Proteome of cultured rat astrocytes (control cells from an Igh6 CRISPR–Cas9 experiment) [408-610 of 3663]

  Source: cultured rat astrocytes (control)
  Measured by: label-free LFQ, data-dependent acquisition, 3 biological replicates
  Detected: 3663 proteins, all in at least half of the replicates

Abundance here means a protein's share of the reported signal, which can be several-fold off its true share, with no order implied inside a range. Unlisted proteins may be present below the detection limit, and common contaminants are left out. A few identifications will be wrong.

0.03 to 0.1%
  Abce1 ATP binding cassette subfamily E member 1
  Abcf1 ATP-binding cassette sub-family F member 1
  Actbl2 Actin, beta-like 2
  Adss Adenylosuccinate synthetase isozyme 2
  Afg2a AFG2 AAA ATPase homolog A
  Ak2 Adenylate kinase 2, mitochondrial
  Aprt Adenine phosphoribosyltransferase
  Arl3 ADP-ribosylation factor-like protein 3
  Arpc2 Actin-related protein 2/3 complex subunit 2
  Arpc4
  Atp1b3 Sodium/potassium-transporting ATPase subunit beta-3
  Atp5pd ATP synthase peripheral stalk subunit d, mitochondrial
  Bag6 Large proline-rich protein BAG6
  Blmh Bleomycin hydrolase
  C1qbp Complement component 1 Q subcomponent-binding protein, mitochondrial
  Cacybp Calcyclin-binding protein
  Capn2 Calpain-2 catalytic subunit
  Caprin1 Caprin-1
  Capza1 F-actin-capping protein subunit alpha-1
  Capza2 F-actin-capping protein subunit alpha-2
  Cars1 Cysteine--tRNA ligase, cytoplasmic
  Cat Catalase
  Cav1 Caveolin-1
  Chd4 Chromodomain-helicase-DNA-binding protein 4
  Cnn3 Calponin-3
  Col5a2 Collagen type V alpha 2 chain
  Cox4i1 Cytochrome c oxidase subunit 4 isoform 1, mitochondrial
  Ctnnb1 Catenin beta-1
  Ctnnd1 Catenin delta 1
  Ctsd Cathepsin D
  Dbn1 Drebrin
  Dctn2 Dynactin subunit 2
  Ddx1 ATP-dependent RNA helicase DDX1
  Ddx17 RNA helicase
  Dnaja1 DnaJ homolog subfamily A member 1
  Dnmt1 DNA (cytosine-5)-methyltransferase 1
  Dnpep Aspartyl aminopeptidase
  Dock7 Dedicator of cytokinesis 7
  Dpp3 Dipeptidyl peptidase 3
  Dstn Destrin
  Ecpas Ecm29 proteasome adaptor and scaffold
  Eftud2 116 kDa U5 small nuclear ribonucleoprotein component
  Eif2s1 Eukaryotic translation initiation factor 2 subunit 1
  Eif2s2
  Eif3d Eukaryotic translation initiation factor 3 subunit D
  Eif3e Eukaryotic translation initiation factor 3 subunit E
  Eif3f Eukaryotic translation initiation factor 3 subunit F
  Eif3l Eukaryotic translation initiation factor 3 subunit L
  Eif4g2 Eif4g2 protein
  Elavl1 ELAV-like protein 1
  Elob Elongin-B
  Etf1 Eukaryotic peptide chain release factor subunit 1
  Fam114a1 Family with sequence similarity 114, member A1
  Fbl rRNA 2'-O-methyltransferase fibrillarin
  Fen1 Flap endonuclease 1
  Fkbp4 Peptidyl-prolyl cis-trans isomerase FKBP4
  Fubp1 Far upstream element-binding protein 1
  Fus Fus RNA binding protein
  G6pdx Glucose-6-phosphate 1-dehydrogenase
  Galk1 Galactokinase
  Gart Trifunctional purine biosynthetic protein adenosine-3
  Gbf1 Golgi brefeldin A resistant guanine nucleotide exchange factor 1
  Glo1 Lactoylglutathione lyase
  Gmps GMP synthase [glutamine-hydrolyzing]
  Gnai2 Guanine nucleotide-binding protein G(i) subunit alpha-2
  Grn Progranulin
  Gsn Gelsolin
  Hadha Trifunctional enzyme subunit alpha, mitochondrial
  Hadhb Trifunctional enzyme subunit beta, mitochondrial
  Hars1 Histidine--tRNA ligase, cytoplasmic
  Hmgb2 High mobility group protein B2
  Hnrnph1 Heterogeneous nuclear ribonucleoprotein H
  Hnrnpul2 Heterogeneous nuclear ribonucleoprotein U-like 2
  Hpcal1 Hippocalcin-like protein 1
  Hprt1 Hypoxanthine-guanine phosphoribosyltransferase
  Hspb1 Heat shock protein beta-1
  Ide Insulin-degrading enzyme
  Idh2 Isocitrate dehydrogenase [NADP], mitochondrial
  Immt MICOS complex subunit Mic60
  Ipo4 Importin 4
  Ipo7 Importin 7
  Kars1 Lysine--tRNA ligase
  Kif5b Kinesin-1 heavy chain
  Lamc1 Laminin subunit gamma-1
  Lman1 Protein ERGIC-53
  Lman2 Lman2 protein
  Lrpprc Leucine-rich PPR motif-containing protein, mitochondrial
  Lta4h Leukotriene A-4 hydrolase
  Mapk1 Mitogen-activated protein kinase 1
  Mapre1 Microtubule-associated protein RP/EB family member 1
  Mars1 Methionine--tRNA ligase, cytoplasmic
  Matr3 Matrin-3
  Mcm6 DNA helicase
  Mif Macrophage migration inhibitory factor
  Mrc2 C-type mannose receptor 2
  Mta2 Metastasis-associated gene family, member 2
  Mtap S-methyl-5-thioadenosine phosphorylase
  Mtpn Myotrophin
  Nasp Nuclear autoantigenic sperm protein
  Ndufs1 NADH-ubiquinone oxidoreductase 75 kDa subunit, mitochondrial
  Nme1 Nucleoside diphosphate kinase A
  Nmt1 Glycylpeptide N-tetradecanoyltransferase 1
  Nnt NAD(P) transhydrogenase, mitochondrial
  Npepps Aminopeptidase
  Nsfl1c NSFL1 cofactor p47
  Nucb1 Nucleobindin-1
  Otub1 Ubiquitin thioesterase OTUB1
  Paics Bifunctional phosphoribosylaminoimidazole carboxylase/phosphoribosylaminoimidazole succinocarboxamide synthetase
  Pak2 Serine/threonine-protein kinase PAK 2
  Pdcd11 Protein RRP5 homolog
  Pdlim7 PDZ and LIM domain protein 7
  Pfas Phosphoribosylformylglycinamidine synthase
  Plxnb2 Plexin B2
  Pnp Purine nucleoside phosphorylase
  Ppp2ca Serine/threonine-protein phosphatase 2A catalytic subunit alpha isoform
  Prkaca cAMP-dependent protein kinase catalytic subunit alpha
  Psma6 Proteasome subunit alpha type-6
  Psmb2 Proteasome subunit beta type-2
  Psmc1 26S proteasome regulatory subunit 4
  Psmc3
  Psmc4 26S proteasome regulatory subunit 6B
  Psmd12 26S proteasome non-ATPase regulatory subunit 12
  Psmd13 26S proteasome non-ATPase regulatory subunit 13
  Psmd3
  Psmd5 26S proteasome non-ATPase regulatory subunit 5
  Psmd6 26S proteasome non-ATPase regulatory subunit 6
  Q6LED0 Histone H3.1
  Rab10 Ras-related protein Rab-10
  Rab11b/Rab11a Ras-related protein Rab-11B
  Rab14 Ras-related protein Rab-14
  Rab1A Ras-related protein Rab-1A
  Rab6a Ras-related protein Rab-6A
  Rac1 Ras-related C3 botulinum toxin substrate 1
  Rad23b UV excision repair protein RAD23 homolog B
  Rangap1 RAN GTPase activating protein 1
  Rbm3 RNA-binding protein 3
  Rhoc Ras homolog gene family, member C
  Rpl10 Large ribosomal subunit protein uL16
  Rpl13a Large ribosomal subunit protein uL13
  Rpl15 Large ribosomal subunit protein eL15
  Rpl23a Large ribosomal subunit protein uL23
  Rps20 Small ribosomal subunit protein uS10
  Rps7 Small ribosomal subunit protein eS7
  Rrm1 Ribonucleoside-diphosphate reductase
  Ruvbl1 RuvB-like 1
  S100a4 Protein S100-A4
  Sar1b Small COPII coat GTPase SAR1B
  Sec23a Protein transport protein SEC23
  Sec24d SEC24 homolog D, COPII coat complex component
  Selenbp1 Methanethiol oxidase
  Set Protein SET
  Sf3b2 Splicing factor 3b, subunit 2
  Slc3a2 Amino acid transporter heavy chain SLC3A2
  Smarca5 Smarca5 protein
  Smc2 Structural maintenance of chromosomes protein
  Snrpb/Snrpn Small nuclear ribonucleoprotein-associated protein B
  Srsf1 Serine/arginine-rich splicing factor 1
  Srsf7 RCG61762, isoform CRA_a
  Ssb Lupus La protein homolog
  Supt16h FACT complex subunit
  Surf4 Surfeit locus protein 1
  Taldo1 Transaldolase
  Tardbp
  Thbs1 Thrombospondin-1
  Thrap3 Thyroid hormone receptor-associated protein 3
  Tmem43 Transmembrane protein 43
  Tnpo1 Transportin-1
  Tpm2 Tropomyosin beta chain
  Tpr Nucleoprotein TPR
  Tufm Elongation factor Tu, mitochondrial
  U2af2 Splicing factor U2AF subunit
  Ube2l3
  Ube2n Ubiquitin-conjugating enzyme E2 N
  Ugdh UDP-glucose 6-dehydrogenase
  Upf1 Regulator of nonsense transcripts 1
  Uqcrc2 Cytochrome b-c1 complex subunit 2, mitochondrial
  Usp5 Ubiquitin carboxyl-terminal hydrolase
  Vapa Vesicle-associated membrane protein-associated protein A
  Vat1 Synaptic vesicle membrane protein VAT-1 homolog
  Vdac3 Non-selective voltage-gated ion channel VDAC3
  Vnn1 Pantetheinase
  Vps35 Vacuolar protein sorting-associated protein 35
  Xpnpep1 Xaa-Pro aminopeptidase 1
  Yars1 Tyrosine--tRNA ligase, cytoplasmic

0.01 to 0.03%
  Acaca Acetyl-CoA carboxylase 1
  Alyref Aly/REF export factor
  Api5 Apoptosis inhibitor 5
  Arpc5 Actin-related protein 2/3 complex subunit 5
  Dek Protein DEK
  Dhx15 RNA helicase
  Eif4a3 Eukaryotic initiation factor 4A-III
  Erh Enhancer of rudimentary homolog
  Luc7l2 RNA-binding protein Luc7-like
  Myo1b Unconventional myosin-Ib
  Ola1 Obg-like ATPase 1
  Rbbp4 RB binding protein 4, chromatin remodeling factor like 1
  Rpl18a Large ribosomal subunit protein eL20
  Rpl39 Large ribosomal subunit protein eL39
  Rps24 Small ribosomal subunit protein eS24
  Tmed9 Transmembrane emp24 domain-containing protein 9
  Uba2 SUMO-activating enzyme subunit 2
  Ubr4 E3 ubiquitin-protein ligase UBR4
  Wars1 Tryptophan--tRNA ligase, cytoplasmic